Title: e(r) (Protein enhancer of rudimentary), Drosophila melanogaster [Q24337]

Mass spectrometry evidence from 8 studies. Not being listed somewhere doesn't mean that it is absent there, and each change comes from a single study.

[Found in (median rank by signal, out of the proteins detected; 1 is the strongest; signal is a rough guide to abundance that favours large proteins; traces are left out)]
• head  rank 1800 of 3800 (1 study)
• S2R+ cells  rank 2800 of 4200 (1 study)
• testis  rank 3900 of 5700 (1 study)
• prepupa  rank 4300 of 6900 (1 study)

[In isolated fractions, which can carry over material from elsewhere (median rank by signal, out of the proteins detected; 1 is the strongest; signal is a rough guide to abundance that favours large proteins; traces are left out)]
• embryo, nucleus  rank 290 of 3600 (1 study)
• Kc167 cells, nucleus  rank 740 of 3600 (1 study)

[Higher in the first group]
• salm knockdown vs wild type, in indirect flight muscles of adult Drosophila melanogaster: 2.4× (n=2)
• Fl(2)d knockdown vs lacZ control knockdown, in Drosophila S2R+ cells: 2.6× (n=4)

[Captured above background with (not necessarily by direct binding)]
• UV crosslinked vs non-crosslinked, in oligo-dT polyA+ RNA pull-downs from Drosophila S2 cells: quantified only in UV (n=3)
• formaldehyde crosslinked vs non-crosslinked, in oligo-dT polyA+ RNA pull-downs from Drosophila S2 cells: quantified only in FA (n=3)